**Zea mays CAT3, Catalase**

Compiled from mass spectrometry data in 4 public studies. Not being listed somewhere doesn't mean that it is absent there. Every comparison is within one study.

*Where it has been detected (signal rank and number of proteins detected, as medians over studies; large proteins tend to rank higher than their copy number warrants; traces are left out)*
• leaf [rank 180 of 1500 (1 study)]
• callus [rank 540 of 1400 (1 study)]

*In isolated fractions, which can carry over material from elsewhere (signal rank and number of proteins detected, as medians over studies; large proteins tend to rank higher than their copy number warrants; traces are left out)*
• leaf, depleted of abundant proteins [rank 280 of 2100 (1 study)]

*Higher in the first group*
• callus induced from immature embryo (one month) vs immature embryo [callus induced in culture from immature zygotic embryos of maize Tuxpeño VS-535 vs immature zygotic embryos of maize Tuxpeño VS-535]: quantified only in Callus from immature (n=3)
• callus induced from mature embryo (one month) vs mature embryo [callus induced in culture from mature zygotic embryos of maize Tuxpeño VS-535 vs mature zygotic embryos of maize Tuxpeño VS-535]: quantified only in Callus from mature (n=3)
• PEG osmotic stress vs control in tolerant line [leaves of popcorn maize seedlings of the osmotic-tolerant inbred line 1824-2]: 1.8-fold (n=3)
• PEG osmotic stress vs control in sensitive line [leaves of popcorn maize seedlings of the osmotic-sensitive inbred line 1877-3]: 2.3-fold (n=3)
• live vs autoclaved Andropogon inoculum, both under drought [roots of greenhouse-grown maize plants inoculated with Andropogon virginicus soil rhizobiota]: 1.7-fold (n=3)